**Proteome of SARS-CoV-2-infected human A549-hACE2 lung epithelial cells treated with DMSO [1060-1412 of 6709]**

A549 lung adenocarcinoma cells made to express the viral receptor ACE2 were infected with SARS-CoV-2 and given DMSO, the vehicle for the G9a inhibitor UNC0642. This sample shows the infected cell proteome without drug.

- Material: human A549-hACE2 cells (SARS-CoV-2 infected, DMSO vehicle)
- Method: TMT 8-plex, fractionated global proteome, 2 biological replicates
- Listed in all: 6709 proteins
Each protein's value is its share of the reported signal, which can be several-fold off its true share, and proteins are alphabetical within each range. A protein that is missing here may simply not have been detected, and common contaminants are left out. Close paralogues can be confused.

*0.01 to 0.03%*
gene	accession	protein_name
A0A1W2PNV4	A0A1W2PNV4	Actin-related protein 2/3 complex subunit 1A
ABCC2	Q92887	ATP-binding cassette sub-family C member 2
ABCD3	P28288	ATP-binding cassette sub-family D member 3
ABCF2	Q9UG63	ATP-binding cassette sub-family F member 2
ACADM	P11310	Medium-chain specific acyl-CoA dehydrogenase, mitochondrial
ACBD3	Q9H3P7	Golgi resident protein GCP60
ACBD5	Q5T8D3	Acyl-CoA-binding domain-containing protein 5
ACOT9	Q9Y305	Acyl-coenzyme A thioesterase 9, mitochondrial
ADAM10	O14672	Disintegrin and metalloproteinase domain-containing protein 10
ADK	P55263	Adenosine kinase
AFG2A	Q8NB90	ATPase family gene 2 protein homolog A
AGPS	O00116	Alkyldihydroxyacetonephosphate synthase, peroxisomal
AGR2	O95994	Anterior gradient protein 2 homolog
AGRN	A0A494C0G5	Agrin
AHCYL1	O43865	S-adenosylhomocysteine hydrolase-like protein 1
AIMP2	Q13155	Aminoacyl tRNA synthase complex-interacting multifunctional protein 2
AKR1A1	P14550	Aldo-keto reductase family 1 member A1
ALDH16A1	Q8IZ83	Aldehyde dehydrogenase family 16 member A1
AP1B1	Q10567	AP-1 complex subunit beta-1
APRT	P07741	Adenine phosphoribosyltransferase
ARHGAP1	Q07960	Rho GTPase-activating protein 1
ARID1A	O14497	AT-rich interactive domain-containing protein 1A
ASCC3	Q8N3C0	Activating signal cointegrator 1 complex subunit 3
ATAD3A	Q9NVI7	ATPase family AAA domain-containing protein 3A
ATL2	Q8NHH9	Atlastin-2
ATP13A1	Q9HD20	Endoplasmic reticulum transmembrane helix translocase
ATP5PB	P24539	ATP synthase peripheral stalk subunit b, mitochondrial
ATP5PD	O75947	ATP synthase peripheral stalk subunit d, mitochondrial
ATP6V1B2	P21281	V-type proton ATPase subunit B, brain isoform
B4DLN1	B4DLN1	Mitochondrial dicarboxylate carrier
BAG2	O95816	BAG family molecular chaperone regulator 2
BCCIP	Q9P287	BRCA2 and CDKN1A-interacting protein
BOP1	Q14137	Ribosome biogenesis protein BOP1
BRIX1	Q8TDN6	Ribosome biogenesis protein BRX1 homolog
BTF3	P20290	Transcription factor BTF3
CARMIL1	Q5VZK9	F-actin-uncapping protein LRRC16A
CAT	P04040	Catalase
CBX3	Q13185	Chromobox protein homolog 3
CBX5	P45973	Chromobox protein homolog 5
CCAR1	Q8IX12	Cell division cycle and apoptosis regulator protein 1
CCDC6	Q16204	Coiled-coil domain-containing protein 6
CCN1	O00622	CCN family member 1
CD44	P16070	CD44 antigen
CD55	P08174	Complement decay-accelerating factor
CDC37	Q16543	Hsp90 co-chaperone Cdc37
CDC42	P60953	Cell division control protein 42 homolog
CDC73	Q6P1J9	Parafibromin
CDH1	P12830	Cadherin-1
CDK11B/CDK11A	P21127	Cyclin-dependent kinase 11B
CDK5RAP3	Q96JB5	CDK5 regulatory subunit-associated protein 3
CEBPZ	Q03701	CCAAT/enhancer-binding protein zeta
CHAMP1	Q96JM3	Chromosome alignment-maintaining phosphoprotein 1
CHMP4B	Q9H444	Charged multivesicular body protein 4b
CIP2A	Q8TCG1	Protein CIP2A
CLINT1	Q14677	Clathrin interactor 1
CNN2	Q99439	Calponin-2
CNP	P09543	2',3'-cyclic-nucleotide 3'-phosphodiesterase
COLGALT1	Q8NBJ5	Procollagen galactosyltransferase 1
COMT	P21964	Catechol O-methyltransferase
COPS2	P61201	COP9 signalosome complex subunit 2
COPS4	Q9BT78	COP9 signalosome complex subunit 4
CORO1B	Q9BR76	Coronin-1B
CPD	O75976	Carboxypeptidase D
CPLX2	Q6PUV4	Complexin-2
CPSF1	Q10570	Cleavage and polyadenylation specificity factor subunit 1
CPSF2	Q9P2I0	Cleavage and polyadenylation specificity factor subunit 2
CRK	P46108	Adapter molecule crk
CUL2	Q13617	Cullin-2
CUL5	Q93034	Cullin-5
CUX1	P39880	Homeobox protein cut-like 1
CYRIB	Q9NUQ9	CYFIP-related Rac1 interactor B
DAPK1	P53355	Death-associated protein kinase 1
DDOST	P39656	Dolichyl-diphosphooligosaccharide--protein glycosyltransferase 48 kDa subunit
DDX41	Q9UJV9	Probable ATP-dependent RNA helicase DDX41
DEK	P35659	Protein DEK
DHX36	Q9H2U1	ATP-dependent DNA/RNA helicase DHX36
DIDO1	Q9BTC0	Death-inducer obliterator 1
DIS3	Q9Y2L1	Exosome complex exonuclease RRP44
DNAAF5	Q86Y56	Dynein axonemal assembly factor 5
DNAJB11	Q9UBS4	DnaJ homolog subfamily B member 11
DNAJC2	Q99543	DnaJ homolog subfamily C member 2
DNAJC9	Q8WXX5	DnaJ homolog subfamily C member 9
DOCK7	Q96N67	Dedicator of cytokinesis protein 7
DYNC1I2	Q13409	Cytoplasmic dynein 1 intermediate chain 2
DYNLL1	P63167	Dynein light chain 1, cytoplasmic
EBNA1BP2	Q99848	Probable rRNA-processing protein EBP2
ECI1	P42126	Enoyl-CoA delta isomerase 1, mitochondrial
EDC4	Q6P2E9	Enhancer of mRNA-decapping protein 4
EEF1A2	Q05639	Elongation factor 1-alpha 2
EIF2AK2	P19525	Interferon-induced, double-stranded RNA-activated protein kinase
EIF3F	O00303	Eukaryotic translation initiation factor 3 subunit F
EIF3G	O75821	Eukaryotic translation initiation factor 3 subunit G
EIF4G3	O43432	Eukaryotic translation initiation factor 4 gamma 3
EMC1	Q8N766	ER membrane protein complex subunit 1
ENO2	P09104	Gamma-enolase
EPS8L2	Q9H6S3	Epidermal growth factor receptor kinase substrate 8-like protein 2
ERO1A	Q96HE7	ERO1-like protein alpha
ERP29	P30040	Endoplasmic reticulum resident protein 29
ESF1	Q9H501	ESF1 homolog
FAF2	Q96CS3	FAS-associated factor 2
FAHD1	Q6P587	Oxaloacetate tautomerase FAHD1, mitochondrial
FDFT1	P37268	Squalene synthase
FDXR	P22570	NADPH:adrenodoxin oxidoreductase, mitochondrial
FKBP10	Q96AY3	Peptidyl-prolyl cis-trans isomerase FKBP10
FKBP3	Q00688	Peptidyl-prolyl cis-trans isomerase FKBP3
FKBP9	O95302	Peptidyl-prolyl cis-trans isomerase FKBP9
FXR1	P51114	RNA-binding protein FXR1
FXR2	P51116	RNA-binding protein FXR2
GAK	O14976	Cyclin-G-associated kinase
GALNT7	Q86SF2	N-acetylgalactosaminyltransferase 7
GAPVD1	Q14C86	GTPase-activating protein and VPS9 domain-containing protein 1
GBA1	P04062	Lysosomal acid glucosylceramidase
GCLM	P48507	Glutamate--cysteine ligase regulatory subunit
GET3	O43681	ATPase GET3
GLS	O94925	Glutaminase kidney isoform, mitochondrial
GNAS	P63092	Guanine nucleotide-binding protein G(s) subunit alpha isoforms short
GNB2	P62879	Guanine nucleotide-binding protein G(I)/G(S)/G(T) subunit beta-2
GNL3	Q9BVP2	Guanine nucleotide-binding protein-like 3
GSN	P06396	Gelsolin
GTF3C1	Q12789	General transcription factor 3C polypeptide 1
H0YHG0	H0YHG0	DnaJ homolog subfamily C member 14
H1-10	Q92522	Histone H1.10
H2AZ2/H2AZ1	Q71UI9	Histone H2A.V
HERC4	Q5GLZ8	Probable E3 ubiquitin-protein ligase HERC4
HEXB	P07686	Beta-hexosaminidase subunit beta
HGS	O14964	Hepatocyte growth factor-regulated tyrosine kinase substrate
HIBADH	P31937	3-hydroxyisobutyrate dehydrogenase, mitochondrial
HIP1	O00291	Huntingtin-interacting protein 1
HLTF	Q14527	Helicase-like transcription factor
HM13	Q8TCT9	Signal peptide peptidase
HMGB3	O15347	High mobility group protein B3
HOOK3	Q86VS8	Protein Hook homolog 3
HSD17B11	Q8NBQ5	Estradiol 17-beta-dehydrogenase 11
HSD17B12	Q53GQ0	Very-long-chain 3-oxoacyl-CoA reductase
HSDL2	Q6YN16	Hydroxysteroid dehydrogenase-like protein 2
HSPE1-MOB4	S4R3N1	10 kDa heat shock protein, mitochondrial
HTATIP2	Q9BUP3	Protein HTATIP2
IDH2	P48735	Isocitrate dehydrogenase [NADP], mitochondrial
IDI1	Q13907	Isopentenyl-diphosphate Delta-isomerase 1
IGF1R	P08069	Insulin-like growth factor 1 receptor
IKBIP	Q70UQ0	Inhibitor of nuclear factor kappa-B kinase-interacting protein
IL18	Q14116	Interleukin-18
IQGAP3	Q86VI3	Ras GTPase-activating-like protein IQGAP3
IREB2	P48200	Iron-responsive element-binding protein 2
IST1	P53990	IST1 homolog
ITGB4	P16144	Integrin beta-4
KHDRBS1	Q07666	KH domain-containing, RNA-binding, signal transduction-associated protein 1
KIF21A	Q7Z4S6	Kinesin-like protein KIF21A
KIF2A	O00139	Kinesin-like protein KIF2A
KPNA2	P52292	Importin subunit alpha-1
KPNA6	O60684	Importin subunit alpha-7
LAS1L	Q9Y4W2	Ribosomal biogenesis protein LAS1L
LMAN1	P49257	Protein ERGIC-53
LMAN2	Q12907	Vesicular integral-membrane protein VIP36
LMCD1	Q9NZU5	LIM and cysteine-rich domains protein 1
LNPEP	Q9UIQ6	Leucyl-cystinyl aminopeptidase
LPP	Q93052	Lipoma-preferred partner
LSS	P48449	Lanosterol synthase
LTN1	O94822	E3 ubiquitin-protein ligase listerin
LUC7L2	Q9Y383	Putative RNA-binding protein Luc7-like 2
LUC7L3	O95232	Luc7-like protein 3
LUZP1	Q86V48	Leucine zipper protein 1
MAPK1	P28482	Mitogen-activated protein kinase 1
MCCC2	Q9HCC0	Methylcrotonoyl-CoA carboxylase beta chain, mitochondrial
ME2	P23368	NAD-dependent malic enzyme, mitochondrial
MESD	Q14696	LRP chaperone MESD
MICU1	Q9BPX6	Calcium uptake protein 1, mitochondrial
MLEC	Q14165	Malectin
MON2	Q7Z3U7	Protein MON2 homolog
MOV10	Q9HCE1	Helicase MOV-10
MRPL11	Q9Y3B7	Large ribosomal subunit protein uL11m
MRPS22	P82650	Small ribosomal subunit protein mS22
MRTO4	Q9UKD2	mRNA turnover protein 4 homolog
MSH3	P20585	DNA mismatch repair protein Msh3
MSI2	Q96DH6	RNA-binding protein Musashi homolog 2
MTA2	O94776	Metastasis-associated protein MTA2
MTOR	P42345	Serine/threonine-protein kinase mTOR
MYEF2	Q9P2K5	Myelin expression factor 2
MYO6	A0A1Y0BRN3	Unconventional myosin-VI
NAA25	Q14CX7	N-alpha-acetyltransferase 25, NatB auxiliary subunit
NAA50	Q9GZZ1	N-alpha-acetyltransferase 50
NANS	Q9NR45	N-acetylneuraminate-9-phosphate synthase
NAP1L4	Q99733	Nucleosome assembly protein 1-like 4
NBN	O60934	Nibrin
NCBP1	Q09161	Nuclear cap-binding protein subunit 1
NCEH1	Q6PIU2	Neutral cholesterol ester hydrolase 1
NDUFA10	O95299	NADH dehydrogenase [ubiquinone] 1 alpha subcomplex subunit 10, mitochondrial
NDUFS2	O75306	NADH dehydrogenase [ubiquinone] iron-sulfur protein 2, mitochondrial
NDUFS3	O75489	NADH dehydrogenase [ubiquinone] iron-sulfur protein 3, mitochondrial
NEMF	O60524	Ribosome quality control complex subunit NEMF
NKRF	O15226	NF-kappa-B-repressing factor
NOC2L	Q9Y3T9	Nucleolar complex protein 2 homolog
NR3C1	P04150	Glucocorticoid receptor
NUCB2	P80303	Nucleobindin-2
NUDCD1	Q96RS6	NudC domain-containing protein 1
NUDT21	O43809	Cleavage and polyadenylation specificity factor subunit 5
NUDT5	Q9UKK9	ADP-sugar pyrophosphatase
NUP107	P57740	Nuclear pore complex protein Nup107
NUP50	Q9UKX7	Nuclear pore complex protein Nup50
NUP85	Q9BW27	Nuclear pore complex protein Nup85
NUP88	Q99567	Nuclear pore complex protein Nup88
OAT	P04181	Ornithine aminotransferase, mitochondrial
OGT	O15294	UDP-N-acetylglucosamine--peptide N-acetylglucosaminyltransferase 110 kDa subunit
OPTN	Q96CV9	Optineurin
P4HA1	P13674	Prolyl 4-hydroxylase subunit alpha-1
PABPC4	Q13310	Polyadenylate-binding protein 4
PACSIN2	Q9UNF0	Protein kinase C and casein kinase substrate in neurons protein 2
PAFAH1B1	P43034	Platelet-activating factor acetylhydrolase IB subunit beta
PAIP1	Q9H074	Polyadenylate-binding protein-interacting protein 1
PAK2	Q13177	Serine/threonine-protein kinase PAK 2
PALLD	Q8WX93	Palladin
PAPOLA	P51003	Poly(A) polymerase alpha
PAPSS2	O95340	Bifunctional 3'-phosphoadenosine 5'-phosphosulfate synthase 2
PARVA	Q9NVD7	Alpha-parvin
PDCD6	O75340	Programmed cell death protein 6
PDE3A	Q14432	cGMP-inhibited 3',5'-cyclic phosphodiesterase 3A
PDHX	O00330	Pyruvate dehydrogenase protein X component, mitochondrial
PDXDC1	Q6P996	Pyridoxal-dependent decarboxylase domain-containing protein 1
PEBP1	P30086	Phosphatidylethanolamine-binding protein 1
PFDN2	Q9UHV9	Prefoldin subunit 2
PFDN5	Q99471	Prefoldin subunit 5
PGAM5	Q96HS1	Serine/threonine-protein phosphatase PGAM5, mitochondrial
PGLS	O95336	6-phosphogluconolactonase
PGM3	O95394	Phosphoacetylglucosamine mutase
PGRMC1	O00264	Membrane-associated progesterone receptor component 1
PICALM	Q13492	Phosphatidylinositol-binding clathrin assembly protein
POFUT1	Q9H488	GDP-fucose protein O-fucosyltransferase 1
POLA1	P09884	DNA polymerase alpha catalytic subunit
POLD1	P28340	DNA polymerase delta catalytic subunit
POLRMT	O00411	DNA-directed RNA polymerase, mitochondrial
PON2	Q15165	Serum paraoxonase/arylesterase 2
PPP6R3	Q5H9R7	Serine/threonine-protein phosphatase 6 regulatory subunit 3
PRDX4	Q13162	Peroxiredoxin-4
PRKAR1A	P10644	cAMP-dependent protein kinase type I-alpha regulatory subunit
PRP4K	Q13523	Serine/threonine-protein kinase PRP4 homolog
PRPF3	O43395	U4/U6 small nuclear ribonucleoprotein Prp3
PRPS1	P60891	Ribose-phosphate pyrophosphokinase 1
PRPSAP2	O60256	Phosphoribosyl pyrophosphate synthase-associated protein 2
PSMA3	P25788	Proteasome subunit alpha type-3
PSMB1	P20618	Proteasome subunit beta type-1
PSMB3	P49720	Proteasome subunit beta type-3
PSMB6	P28072	Proteasome subunit beta type-6
PSMD14	O00487	26S proteasome non-ATPase regulatory subunit 14
PSMD7	P51665	26S proteasome non-ATPase regulatory subunit 7
PSMD8	P48556	26S proteasome non-ATPase regulatory subunit 8
PSME3	P61289	Proteasome activator complex subunit 3
PTCD3	Q96EY7	Small ribosomal subunit protein mS39
PTPN1	P18031	Tyrosine-protein phosphatase non-receptor type 1
PTPRF	P10586	Receptor-type tyrosine-protein phosphatase F
PUM3	Q15397	Pumilio homolog 3
RAB14	P61106	Ras-related protein Rab-14
RAB1B	Q9H0U4	Ras-related protein Rab-1B
RAB3GAP1	Q15042	Rab3 GTPase-activating protein catalytic subunit
RANBP1	P43487	Ran-specific GTPase-activating protein
RAP1GDS1	P52306	Rap1 GTPase-GDP dissociation stimulator 1
RBBP4	Q09028	Histone-binding protein RBBP4
RBM12B	Q8IXT5	RNA-binding protein 12B
RBM4	Q9BWF3	RNA-binding protein 4
RBM47	A0AV96	RNA-binding protein 47
RCC1	P18754	Regulator of chromosome condensation
RDH10	Q8IZV5	Retinol dehydrogenase 10
RFC5	P40937	Replication factor C subunit 5
RHOA	P61586	Transforming protein RhoA
RHPN2	Q8IUC4	Rhophilin-2
RNF20	Q5VTR2	E3 ubiquitin-protein ligase BRE1A
RNF40	O75150	E3 ubiquitin-protein ligase BRE1B
RPL14	P50914	Large ribosomal subunit protein eL14
RPL18	Q07020	Large ribosomal subunit protein eL18
RPL23A	P62750	Large ribosomal subunit protein uL23
RPL32	P62910	Large ribosomal subunit protein eL32
RPL36A	P83881	Large ribosomal subunit protein eL42
RPS14	P62263	Small ribosomal subunit protein uS11
RPS15A	I3L246	40S ribosomal protein S15a
RPS17	P08708	Small ribosomal subunit protein eS17
RPS21	P63220	Small ribosomal subunit protein eS21
RPS25	P62851	Small ribosomal subunit protein eS25
RPS5	P46782	Small ribosomal subunit protein uS7
RRP1B	Q14684	Ribosomal RNA processing protein 1 homolog B
S100A11	P31949	Protein S100-A11
S100A4	P26447	Protein S100-A4
SACM1L	Q9NTJ5	Phosphatidylinositol-3-phosphatase SAC1
SARS2	Q9NP81	Serine--tRNA ligase, mitochondrial
SART1	O43290	U4/U6.U5 tri-snRNP-associated protein 1
SCD	O00767	Stearoyl-CoA desaturase
SEC16A	F1T0I1	Protein transport protein sec16
SEPTIN11	Q9NVA2	Septin-11
SERPINB9	P50453	Serpin B9
SETD3	Q86TU7	Actin-histidine N-methyltransferase
SH3GL1	Q99961	Endophilin-A2
SHMT1	P34896	Serine hydroxymethyltransferase, cytosolic
SKIC2	Q15477	Superkiller complex protein 2
SLC25A6	P12236	ADP/ATP translocase 3
SLC7A5	Q01650	Large neutral amino acids transporter small subunit 1
SLTM	Q9NWH9	SAFB-like transcription modulator
SNRPA1	P09661	U2 small nuclear ribonucleoprotein A'
SNW1	Q13573	SNW domain-containing protein 1
SNX5	Q9Y5X3	Sorting nexin-5
SNX6	Q9UNH7	Sorting nexin-6
SOD1	P00441	Superoxide dismutase [Cu-Zn]
SPECC1	Q5M775	Cytospin-B
SPR	P35270	Sepiapterin reductase
SRI	P30626	Sorcin
SRPRA	P08240	Signal recognition particle receptor subunit alpha
SRRM1	Q8IYB3	Serine/arginine repetitive matrix protein 1
SRSF2	Q01130	Serine/arginine-rich splicing factor 2
SRSF3	P84103	Serine/arginine-rich splicing factor 3
SRSF7	Q16629	Serine/arginine-rich splicing factor 7
SRSF9	Q13242	Serine/arginine-rich splicing factor 9
STAG2	Q8N3U4	Cohesin subunit SA-2
STK3	Q13188	Serine/threonine-protein kinase 3
STMN1	P16949	Stathmin
STOM	P27105	Stomatin
SUCLA2	Q9P2R7	Succinate--CoA ligase [ADP-forming] subunit beta, mitochondrial
SUSD2	Q9UGT4	Sushi domain-containing protein 2
SYAP1	Q96A49	Synapse-associated protein 1
TASOR	Q9UK61	Protein TASOR
TBCB	Q99426	Tubulin-folding cofactor B
THSD4	Q6ZMP0	Thrombospondin type-1 domain-containing protein 4
TM9SF3	Q9HD45	Transmembrane 9 superfamily member 3
TMEM214	Q6NUQ4	Transmembrane protein 214
TNFAIP2	Q03169	Tumor necrosis factor alpha-induced protein 2
TNPO3	Q9Y5L0	Transportin-3
TOMM40	O96008	Mitochondrial import receptor subunit TOM40 homolog
TOR1AIP1	Q5JTV8	Torsin-1A-interacting protein 1
TP53I3	Q53FA7	Quinone oxidoreductase PIG3
TPD52L2	O43399	Tumor protein D54
TRA2B	P62995	Transformer-2 protein homolog beta
TRIP13	Q15645	Pachytene checkpoint protein 2 homolog
TRMT10C	Q7L0Y3	tRNA methyltransferase 10 homolog C
TRMT1L	Q7Z2T5	tRNA (guanine(27)-N(2))-dimethyltransferase
TRRAP	Q9Y4A5	Transformation/transcription domain-associated protein
TSN	Q15631	Translin
TSNAX	Q99598	Translin-associated protein X
TXLNA	P40222	Alpha-taxilin
U2AF2	P26368	Splicing factor U2AF 65 kDa subunit
UBE2L3/UBE2L5	P68036	Ubiquitin-conjugating enzyme E2 L3
UBE3C	Q15386	Ubiquitin-protein ligase E3C
UCHL5	Q9Y5K5	Ubiquitin carboxyl-terminal hydrolase isozyme L5
UQCRFS1	P47985	Cytochrome b-c1 complex subunit Rieske, mitochondrial
USP8	P40818	Ubiquitin carboxyl-terminal hydrolase 8
VAPB	O95292	Vesicle-associated membrane protein-associated protein B/C
VASP	P50552	Vasodilator-stimulated phosphoprotein
VPS26A	O75436	Vacuolar protein sorting-associated protein 26A
VPS4A	Q9UN37	Vacuolar protein sorting-associated protein 4A
WDHD1	O75717	WD repeat and HMG-box DNA-binding protein 1
WDR11	Q9BZH6	WD repeat-containing protein 11
WDR12	Q9GZL7	Ribosome biogenesis protein WDR12
XPOT	O43592	Exportin-T
YWHAB	P31946	14-3-3 protein beta/alpha
ZMPSTE24	O75844	CAAX prenyl protease 1 homolog
ZW10	O43264	Centromere/kinetochore protein zw10 homolog
ZYX	Q15942	Zyxin
ZZEF1	O43149	Zinc finger ZZ-type and EF-hand domain-containing protein 1